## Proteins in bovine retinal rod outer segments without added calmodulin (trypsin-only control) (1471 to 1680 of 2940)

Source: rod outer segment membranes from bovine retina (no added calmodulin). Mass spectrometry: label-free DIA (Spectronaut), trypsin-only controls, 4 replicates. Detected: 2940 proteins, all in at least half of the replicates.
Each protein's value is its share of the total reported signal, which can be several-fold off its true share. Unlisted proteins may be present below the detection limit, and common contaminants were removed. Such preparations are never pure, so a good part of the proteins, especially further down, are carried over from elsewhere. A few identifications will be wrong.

rank	symbol	name	share (ppm)
1471	MAPRE1	Microtubule-associated protein RP/EB family member 1	50
1472	VPS4B	Vacuolar protein sorting-associated protein 4B	50
1473	CNNM3	Metal transporter	50
1474	PSMA5	Proteasome subunit alpha type-5	50
1475	ITGA6	Integrin alpha-6	50
1476	ZDHHC5	Palmitoyltransferase ZDHHC5	50
1477	ITGB3	Integrin beta	50
1478	TPM1	Tropomyosin alpha-4 chain	50
1479	TPBGL	Trophoblast glycoprotein like	50
1480	EMC7	Endoplasmic reticulum membrane protein complex subunit 7	50
1481	RPS3	Small ribosomal subunit protein uS3	50
1482	SNAP29	Synaptosomal-associated protein 29	50
1483	NAT14	Probable N-acetyltransferase 14	50
1484	LCP1	Lymphocyte cytosolic protein 1	50
1485	POGLUT1	Protein O-glucosyltransferase 1	50
1486	SCFD1	Sec1 family domain-containing protein 1	50
1487	A0A3Q1LNB7		50
1488	SLC6A17	Transporter	50
1489	ABHD12	Lysophosphatidylserine lipase ABHD12	49
1490	PPEF2	Serine/threonine-protein phosphatase with EF-hands	49
1491	SERINC5	Serine incorporator 5	49
1492	PRKACB	cAMP-dependent protein kinase catalytic subunit beta	49
1493	MSN	Moesin	49
1494	ANPEP	Aminopeptidase N	49
1495	RPS13	Small ribosomal subunit protein uS15	49
1496	PSMD11	26S proteasome non-ATPase regulatory subunit 11	49
1497	NONO	Non-POU domain-containing octamer-binding protein	49
1498	PSMD6	26S proteasome non-ATPase regulatory subunit 6	49
1499	GGT1	Glutathione hydrolase	49
1500	P62803	Histone H4	49
1501	TMEM126A	Transmembrane protein 126A	49
1502	NDUFB2	NADH dehydrogenase [ubiquinone] 1 beta subcomplex subunit 2, mitochondrial	49
1503	TMSB4	Thymosin beta-4	49
1504	ALDH6A1	Methylmalonate-semialdehyde/malonate-semialdehyde dehydrogenase [acylating], mitochondrial	49
1505	ACADSB	Short/branched chain specific acyl-CoA dehydrogenase, mitochondrial	49
1506	CNNM4	Metal transporter	49
1507	SLC9A7	Solute carrier family 9 member A7	48
1508	PSME1	Proteasome activator complex subunit 1	48
1509	RDH10	Retinol dehydrogenase 10	48
1510	TBCA	Tubulin-specific chaperone A	48
1511	GPX1	Glutathione peroxidase 1	48
1512	CLDND1	Claudin domain-containing protein 1	48
1513	G6PD	Glucose-6-phosphate 1-dehydrogenase	48
1514	PPP3CA	Protein phosphatase 3 catalytic subunit alpha	48
1515	RPS12	Small ribosomal subunit protein eS12	48
1516	LNPEP	Leucyl-cystinyl aminopeptidase	48
1517	MIA3	Transport and Golgi organization protein 1 homolog	48
1518	CIRBP	Cold-inducible RNA-binding protein	48
1519	CRB1	Protein crumbs homolog 1	48
1520	CSTB	Cystatin-B	48
1521	HADH	Hydroxyacyl-coenzyme A dehydrogenase, mitochondrial	48
1522	SMG8	SMG8 nonsense mediated mRNA decay factor	47
1523	POR	NADPH--cytochrome P450 reductase	47
1524	ACSS3	Acyl-CoA synthetase short-chain family member 3, mitochondrial	47
1525	HEPACAM	Hepatic and glial cell adhesion molecule	47
1526	SEZ6	Seizure protein 6 homolog	47
1527	AMIGO2	Amphoterin-induced protein 2	47
1528	SLC25A10	Mitochondrial dicarboxylate carrier	47
1529	CHST2	Sulfotransferase	47
1530	PCYOX1L	Prenylcysteine oxidase 1-like	47
1531	ERH	Enhancer of rudimentary homolog	47
1532	TMPO	Thymopoietin	47
1533	LLGL1	Lethal giant larvae homolog 1 (Drosophila)	47
1534	F1MW86		47
1535	RANBP1	Ran-specific GTPase-activating protein	47
1536	GABARAPL2	Gamma-aminobutyric acid receptor-associated protein-like 2	47
1537	YARS1	Tyrosine--tRNA ligase	47
1538	GRIA3	Glutamate receptor	47
1539	EML2	EMAP like 2	46
1540	MT3	Metallothionein-3	46
1541	RPL9	Large ribosomal subunit protein uL6	46
1542	UBE2L3	Ubiquitin-conjugating enzyme E2 L3	46
1543	TMEM43	TMEM43 protein	46
1544	RAB24	Ras-related protein Rab-24	46
1545	ARHGAP1	Rho GTPase activating protein 1	46
1546	MTX1	Metaxin-1	46
1547	RBMX	RNA binding motif protein X-linked	46
1548	PABPC1	Polyadenylate-binding protein 1	46
1549	ACAT2	Acetyl-CoA acetyltransferase 2	46
1550	CHMP2B	Charged multivesicular body protein 2b	46
1551	A0A3Q1M4X8		46
1552	RPL30	Large ribosomal subunit protein eL30	46
1553	SNX12	Sorting nexin 12	46
1554	PFDN6	Prefoldin subunit 6	46
1555	BCHE	Cholinesterase	46
1556	PAM16	Mitochondria-associated granulocyte macrophage CSF-signaling molecule	46
1557	AP3D1	AP-3 complex subunit delta-1	45
1558	SEC31A	Protein transport protein Sec31A	45
1559	DNM1L	Dynamin-1-like protein	45
1560	RHOT2	Mitochondrial Rho GTPase 2	45
1561	EMC6	ER membrane protein complex subunit 6	45
1562	RPS20	Small ribosomal subunit protein uS10	45
1563	CRELD1	Protein disulfide isomerase CRELD1	45
1564	PTGR3	Prostaglandin reductase-3	45
1565	FYCO1	FYVE and coiled-coil domain autophagy adaptor 1	45
1566	SLC4A3	Anion exchange protein	45
1567	ADGRA2	Adhesion G protein-coupled receptor A2	45
1568	GOLM1	Golgi membrane protein 1	45
1569	GOLGB1	Golgin B1	45
1570	DERL1	Derlin-1	45
1571	BBS5	Bardet-Biedl syndrome 5 protein homolog	45
1572	PGLS	6-phosphogluconolactonase	45
1573	PCDH7	Protocadherin 7	44
1574	HYCC2	Hyccin PI4KA lipid kinase complex subunit 2	44
1575	PSMD1	26S proteasome non-ATPase regulatory subunit 1	44
1576	PEX16	Peroxisomal membrane protein PEX16	44
1577	F1N0V9		44
1578	STX16	Syntaxin-16	44
1579	PIN1	Peptidyl-prolyl cis-trans isomerase NIMA-interacting 1	44
1580	VCL	Vinculin	44
1581	A0A3Q1LIR5		44
1582	DEFB11/DEFB12/DEFB13	Beta-defensin 11	44
1583	SARS1	Serine--tRNA ligase, cytoplasmic	44
1584	KCND3	Potassium voltage-gated channel subfamily D member 3	44
1585	PFDN5	Prefoldin subunit 5	44
1586	MARCHF2	E3 ubiquitin-protein ligase MARCHF2	44
1587	CTSB	Cathepsin B	44
1588	RPSA	Small ribosomal subunit protein uS2	44
1589	SPR	Sepiapterin reductase	44
1590	TRAPPC3	Trafficking protein particle complex subunit	44
1591	APLP2	Amyloid beta precursor like protein 2	43
1592	GNS	N-acetylglucosamine-6-sulfatase	43
1593	S1PR1	Sphingosine 1-phosphate receptor 1	43
1594	ILDR2	Immunoglobulin like domain containing receptor 2	43
1595	TMEM87A	TMEM87A protein	43
1596	A0A3Q1MKY2		43
1597	HP1BP3	Heterochromatin protein 1-binding protein 3	43
1598	SFPQ	Splicing factor proline and glutamine rich	43
1599	PPID	Peptidyl-prolyl cis-trans isomerase D	43
1600	CKAP5	Cytoskeleton-associated protein 5	43
1601	ERO1A	ERO1-like protein alpha	43
1602	RER1	Protein RER1	43
1603	TRIQK	Triple QxxK/R motif-containing protein	43
1604	ACTR2	Actin-related protein 2	43
1605	ATAD3	ATPase family AAA domain-containing protein 3	43
1606	COA1	Uncharacterized protein FLJ10803	42
1607	PSMB7	Proteasome subunit beta	42
1608	PA2G4	Proliferation-associated protein 2G4	42
1609	PTPN11	Tyrosine-protein phosphatase non-receptor type	42
1610	WARS1	Tryptophan--tRNA ligase, cytoplasmic	42
1611	ITSN1	Intersectin-1	42
1612	SCAMP2	Secretory carrier-associated membrane protein	42
1613	TMEM245	Transmembrane protein 245	42
1614	G3BP1	Ras GTPase-activating protein-binding protein 1	42
1615	CAPZA1	F-actin-capping protein subunit alpha-1	42
1616	WDR7	WD repeat-containing protein 7	42
1617	TMEM165	GDT1 family protein	42
1618	ATL1	Atlastin-1	42
1619	SPNS1	Protein spinster homolog 1	42
1620	GRPEL1	GrpE protein homolog 1, mitochondrial	42
1621	HARS1	Histidine--tRNA ligase, cytoplasmic	42
1622	CADPS	Ca2+-dependent secretion activator	42
1623	SLC27A4	Arachidonate--CoA ligase	42
1624	CPNE6	Copine-6	42
1625	TTYH3	Protein tweety homolog	41
1626	TMX4	TMX4 protein	41
1627	UQCC2	Ubiquinol-cytochrome c reductase complex assembly factor 2	41
1628	SDF2	Stromal cell-derived factor 2	41
1629	DYNC1LI2	Dynein light intermediate chain	41
1630	DNAJB6	DnaJ homolog subfamily B member 6	41
1631	STT3B	Dolichyl-diphosphooligosaccharide--protein glycosyltransferase subunit STT3B	41
1632	KIFBP	KIF-binding protein	41
1633	PSMD4	26S proteasome non-ATPase regulatory subunit 4	41
1634	DAG1	Dystroglycan 1	41
1635	PSMB2	Proteasome subunit beta type-2	41
1636	RPL18A	Large ribosomal subunit protein eL20	41
1637	API5	Apoptosis inhibitor 5	41
1638	SLC25A46	Mitochondrial outer membrane protein SLC25A46	41
1639	LPGAT1	Lysophosphatidylglycerol acyltransferase 1	41
1640	EMD	EMD protein	41
1641	KLC1	Kinesin light chain	41
1642	STAT1	Signal transducer and activator of transcription	41
1643	PSMC5	26S proteasome regulatory subunit 8	41
1644	ELAPOR2	Endosome/lysosome-associated apoptosis and autophagy regulator family member 2	40
1645	NEDD4L	E3 ubiquitin-protein ligase	40
1646	ETFA	Electron transfer flavoprotein subunit alpha	40
1647	PPP1CB	Serine/threonine-protein phosphatase PP1-beta catalytic subunit	40
1648	PRPS1	Ribose-phosphate pyrophosphokinase 1	40
1649	DTNA	Dystrobrevin alpha	40
1650	G3N3N1		40
1651	FKBP1A	Peptidyl-prolyl cis-trans isomerase FKBP1A	40
1652	RAP1GAP2	RAP1 GTPase activating protein 2	40
1653	A0A3Q1NJX7		40
1654	TBCB	Tubulin-folding cofactor B	40
1655	ADIRF	Adiposis regulatory factor	40
1656	SH3BGRL2	SH3 domain-binding glutamic acid-rich-like protein 2	40
1657	RPS7	Small ribosomal subunit protein eS7	40
1658	NAAA	N-acylethanolamine-hydrolyzing acid amidase	40
1659	PLPP1	Phospholipid phosphatase 1	40
1660	TMEM65	Transmembrane protein 65	40
1661	PCLO	Piccolo presynaptic cytomatrix protein	40
1662	DNAJB1	DnaJ homolog subfamily B member 1	40
1663	EMC3	ER membrane protein complex subunit 3	40
1664	NXNL1	Nucleoredoxin like 1	40
1665	HMGA1	High mobility group protein HMG-I/HMG-Y	39
1666	PODXL	Podocalyxin	39
1667	SEMA7A	Semaphorin-7A	39
1668	CASKIN1	Caskin-1	39
1669	PKP4	Plakophilin 4	39
1670	MTX2	Metaxin-2	39
1671	CHRNA4	Cholinergic receptor nicotinic alpha 4 subunit	39
1672	SLC20A2	Sodium-dependent phosphate transporter 2	39
1673	CLCN4	Chloride channel protein	39
1674	ENTPD3	Ectonucleoside triphosphate diphosphohydrolase 3	39
1675	STX8	Syntaxin-8	39
1676	MTFR1L	Mitochondrial fission regulator 1-like	39
1677	TTC8	Tetratricopeptide repeat domain 8	39
1678	NIBAN2	Protein Niban 2	39
1679	ADAM22	ADAM metallopeptidase domain 22	39
1680	G3N1V4		39